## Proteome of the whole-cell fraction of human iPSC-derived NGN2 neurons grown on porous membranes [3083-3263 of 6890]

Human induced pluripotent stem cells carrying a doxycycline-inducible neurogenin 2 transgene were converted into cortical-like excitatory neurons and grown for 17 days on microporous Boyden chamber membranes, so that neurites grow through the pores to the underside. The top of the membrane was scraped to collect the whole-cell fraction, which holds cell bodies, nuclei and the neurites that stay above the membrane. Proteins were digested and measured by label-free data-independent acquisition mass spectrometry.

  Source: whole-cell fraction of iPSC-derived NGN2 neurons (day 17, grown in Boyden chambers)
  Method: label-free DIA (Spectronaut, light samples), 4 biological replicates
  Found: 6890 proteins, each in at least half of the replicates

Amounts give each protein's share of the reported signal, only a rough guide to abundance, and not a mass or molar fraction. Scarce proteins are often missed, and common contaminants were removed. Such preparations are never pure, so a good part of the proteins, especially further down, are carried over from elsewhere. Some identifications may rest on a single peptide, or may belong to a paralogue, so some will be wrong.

TMCC1: 33 ppm, usual location: endoplasmic reticulum; PLIN3: 33 ppm, usual location: lipid droplet and endosome membrane; MAGI1: 33 ppm, usual location: cell junction and tight junction; RNF40: 33 ppm, usual location: nucleus; UTP11: 33 ppm, usual location: nucleus and nucleolus; NAT10: 33 ppm, usual location: nucleus and nucleolus; RETREG2: 33 ppm, usual location: endoplasmic reticulum; MGST2: 33 ppm, usual location: endoplasmic reticulum and microsome membrane.
SNX17: 33 ppm, usual location: cytoplasm and early endosome; ELP3: 33 ppm, usual location: cytoplasm and nucleus; PI4K2A: 33 ppm, usual location: Golgi and membrane raft; MT-ATP8: 33 ppm, usual location: mitochondrion; CLNS1A: 33 ppm, usual location: cytoplasm and cytosol; NT5DC3: 33 ppm; NTMT1: 33 ppm, usual location: nucleus; EMILIN2: 33 ppm, usual location: secreted and extracellular space.
TXLNA: 33 ppm; TMX3: 33 ppm, usual location: endoplasmic reticulum; ITGAV: 33 ppm, usual location: cell membrane and cell junction; NT5C: 33 ppm, usual location: cytoplasm; SAP30BP: 33 ppm, usual location: nucleus; RABGAP1: 33 ppm, usual location: cytoplasm and cytosol; CERT1: 33 ppm, usual location: cytoplasm and Golgi; VAV2: 33 ppm.
KPNA4: 33 ppm, usual location: cytoplasm and nucleus; NAXD: 33 ppm, usual location: mitochondrion; MPG: 33 ppm, usual location: cytoplasm and mitochondrion; HDHD3: 33 ppm; TES: 33 ppm, usual location: cytoplasm and cell junction; RELA: 33 ppm, usual location: nucleus and cytoplasm; SF3A2: 33 ppm, usual location: nucleus; NCBP1: 33 ppm, usual location: nucleus and cytoplasm.
ANXA11: 33 ppm, usual location: cytoplasm and melanosome; AK6: 33 ppm, usual location: cytoplasm and nucleus; GTF2F1: 33 ppm, usual location: nucleus; CYB5A: 33 ppm, usual location: endoplasmic reticulum and microsome membrane; NGDN: 33 ppm, usual location: nucleus and nucleolus; WNK2: 33 ppm, usual location: cytoplasm and cell membrane; KHDRBS3: 33 ppm, usual location: nucleus; PSME2: 33 ppm.
FBXW9: 33 ppm; PPIL4: 33 ppm, usual location: nucleus; TLE4: 33 ppm, usual location: nucleus; TMTC4: 33 ppm, usual location: membrane and endoplasmic reticulum; MRPL2: 33 ppm, usual location: mitochondrion; RALGAPA1: 33 ppm, usual location: cytoplasm and nucleus; ARAP3: 33 ppm, usual location: cytoplasm and cytoskeleton; HSPA1L: 33 ppm.
LRP8: 33 ppm, usual location: cell membrane and secreted; RBM15: 33 ppm, usual location: nucleus and nucleoplasm; ARPP19: 33 ppm, usual location: cytoplasm; H2AC21: 33 ppm, usual location: nucleus and chromosome; WDR3: 33 ppm, usual location: nucleus and nucleolus; SLC37A4: 33 ppm, usual location: endoplasmic reticulum; WDR13: 33 ppm, usual location: nucleus; CECR2: 33 ppm, usual location: nucleus.
CENPV: 33 ppm, usual location: chromosome and centromere; TARS2: 33 ppm, usual location: mitochondrion; NIT2: 33 ppm, usual location: cytoplasm; BIRC6: 32 ppm, usual location: Golgi and endosome; PIP4P1: 32 ppm, usual location: late endosome membrane and lysosome; LIG4: 32 ppm, usual location: nucleus; BLVRB: 32 ppm, usual location: cytoplasm; EXOSC9: 32 ppm, usual location: cytoplasm and nucleus.
MIA3: 32 ppm, usual location: endoplasmic reticulum; NELFB: 32 ppm, usual location: nucleus; BCCIP: 32 ppm, usual location: nucleus and cytoplasm; PPP4R3A: 32 ppm, usual location: cytoplasm and cytoskeleton; POLR2A: 32 ppm, usual location: nucleus and cytoplasm; RSRC2: 32 ppm; RALYL: 32 ppm; CASZ1: 32 ppm, usual location: nucleus.
NEDD4L: 32 ppm, usual location: cytoplasm and Golgi; ALG2: 32 ppm, usual location: endoplasmic reticulum; RRBP1: 32 ppm, usual location: endoplasmic reticulum; SUMO2: 32 ppm, usual location: nucleus and pml body; SRCAP: 32 ppm, usual location: nucleus; GSPT2: 32 ppm, usual location: cytoplasm; RBM26: 32 ppm; HIRA: 32 ppm, usual location: nucleus and pml body.
RAB3D: 32 ppm, usual location: cell membrane; DMAP1: 32 ppm, usual location: nucleus and cytoplasm; HINT2: 32 ppm, usual location: mitochondrion; PAPOLA: 32 ppm, usual location: cytoplasm and nucleus; MT-CO1: 32 ppm, usual location: mitochondrion; LAMC1: 32 ppm, usual location: secreted and extracellular space; MINDY3: 32 ppm, usual location: nucleus; WNK1: 32 ppm, usual location: cytoplasm and nucleus.
ANKZF1: 32 ppm, usual location: cytoplasm; QRSL1: 32 ppm, usual location: mitochondrion; DDX42: 32 ppm, usual location: cytoplasm and nucleus; KATNA1: 32 ppm, usual location: cytoplasm and midbody; TRIP4: 32 ppm, usual location: nucleus and cytoplasm; UPF2: 32 ppm, usual location: cytoplasm and perinuclear region; CYP4X1: 32 ppm, usual location: endoplasmic reticulum and microsome membrane; ADD3: 32 ppm, usual location: cytoplasm and cytoskeleton.
DGKE: 32 ppm, usual location: membrane and cytoplasm; CDC23: 32 ppm; CCDC9: 32 ppm; APPL1: 32 ppm, usual location: early endosome membrane and nucleus; NBN: 32 ppm, usual location: nucleus and chromosome; RSU1: 32 ppm; CIR1: 32 ppm, usual location: nucleus and cytoplasm; TMEM177: 32 ppm, usual location: mitochondrion.
CWC22: 32 ppm, usual location: nucleus; BPGM: 32 ppm; TRAPPC9: 32 ppm, usual location: Golgi and endoplasmic reticulum; RBM4B: 32 ppm, usual location: nucleus and nucleolus; BMS1: 32 ppm, usual location: nucleus and nucleolus; PTPRF: 32 ppm, usual location: membrane; LRRC4B: 32 ppm, usual location: membrane and presynaptic cell membrane; DDX50: 32 ppm, usual location: nucleus and nucleolus.
FAM90A27P: 31 ppm; POLD1: 31 ppm, usual location: nucleus; SMG8: 31 ppm; CA11: 31 ppm, usual location: secreted; RCOR2: 31 ppm, usual location: nucleus; OSBPL9: 31 ppm, usual location: late endosome membrane and Golgi; TRMT1: 31 ppm, usual location: mitochondrion and nucleus; CEP41: 31 ppm, usual location: cytoplasm and cytoskeleton.
SRPK2: 31 ppm, usual location: cytoplasm and nucleus; TAMM41: 31 ppm, usual location: mitochondrion; RPRD1B: 31 ppm, usual location: nucleus; UTP20: 31 ppm, usual location: nucleus and nucleolus; KIFAP3: 31 ppm; IQGAP2: 31 ppm; ALG6: 31 ppm, usual location: endoplasmic reticulum; LRPAP1: 31 ppm, usual location: rough endoplasmic reticulum lumen and endoplasmic reticulum.
MAIP1: 31 ppm, usual location: mitochondrion; SIRT2: 31 ppm, usual location: nucleus and cytoplasm; MTREX: 31 ppm, usual location: nucleus and nucleoplasm; RNMT: 31 ppm, usual location: nucleus; SLC29A1: 31 ppm, usual location: basolateral cell membrane and apical cell membrane; GSN: 31 ppm, usual location: cytoplasm and cytoskeleton; RPAP3: 31 ppm; ERCC4: 31 ppm, usual location: nucleus and chromosome.
SPC24: 31 ppm, usual location: nucleus and chromosome; MARK1: 31 ppm, usual location: cell membrane and cytoplasm; EXOSC4: 31 ppm, usual location: cytoplasm and nucleus; PPM1H: 31 ppm, usual location: nucleus and cytoplasm; GATAD2B: 31 ppm, usual location: nucleus and chromosome; PFDN2: 31 ppm, usual location: nucleus and cytoplasm; HMG20A: 31 ppm, usual location: nucleus; DNAJC9: 31 ppm, usual location: nucleus and cytoplasm.
ECHDC1: 31 ppm, usual location: cytoplasm and cytosol; SYT9: 31 ppm, usual location: cytoplasmic vesicle and secretory vesicle; IPO11: 31 ppm, usual location: cytoplasm and nucleus; WDR70: 31 ppm; BRD1: 31 ppm, usual location: nucleus and chromosome; RAB43: 31 ppm, usual location: cytoplasmic vesicle and phagosome; SLC6A15: 31 ppm, usual location: membrane; CPEB3: 31 ppm, usual location: cytoplasm and nucleus.
GTF3C5: 31 ppm, usual location: nucleus; LRSAM1: 31 ppm, usual location: cytoplasm; EGLN1: 31 ppm, usual location: cytoplasm and nucleus; MRPS33: 31 ppm, usual location: mitochondrion; MFAP1: 31 ppm, usual location: nucleus; ABCB7: 31 ppm, usual location: mitochondrion; AGFG1: 31 ppm, usual location: nucleus and cytoplasmic vesicle; POLR1E: 31 ppm, usual location: nucleus and nucleolus.
FBXO2: 31 ppm, usual location: cytoplasm and microsome membrane; MADD: 31 ppm, usual location: cell membrane and cytoplasm; HSP90AB4P: 31 ppm, usual location: cytoplasm; CRTC1: 31 ppm, usual location: cytoplasm and nucleus; HOMER1: 31 ppm, usual location: cytoplasm and postsynaptic density; USP12: 31 ppm, usual location: nucleus and cytoplasm; THAP11: 31 ppm, usual location: nucleus and cytoplasm; DNAJC16: 31 ppm, usual location: endoplasmic reticulum.
RBM33: 31 ppm, usual location: nucleus and cytoplasm; SV2A: 31 ppm, usual location: presynapse and cytoplasmic vesicle; PFDN1: 31 ppm; TTC28: 31 ppm, usual location: cytoplasm and cytoskeleton; LARP4: 31 ppm, usual location: cytoplasm and stress granule; STK3: 31 ppm, usual location: cytoplasm and nucleus; TMED8: 31 ppm; NFU1: 31 ppm, usual location: mitochondrion and cytoplasm.
ATP2B3: 31 ppm, usual location: cell membrane and presynaptic cell membrane; TERF2IP: 31 ppm, usual location: nucleus and cytoplasm; GEMIN4: 31 ppm, usual location: cytoplasm and nucleus; MBD3: 31 ppm, usual location: nucleus and chromosome; AP3M2: 31 ppm, usual location: Golgi and cytoplasmic vesicle membrane.